== Felis catus NDRG2, Protein NDRG2 ==

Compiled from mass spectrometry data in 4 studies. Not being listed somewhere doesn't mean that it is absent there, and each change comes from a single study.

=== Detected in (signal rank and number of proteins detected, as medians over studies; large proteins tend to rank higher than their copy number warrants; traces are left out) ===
skeletal muscle	#190 of 2100 (1 study)
brain	#250 of 1300 (1 study)
connective tissue	#830 of 1800 (1 study)
oocytes	#1400 of 3200 (1 study)
renal medulla	#1300 of 2400 (1 study)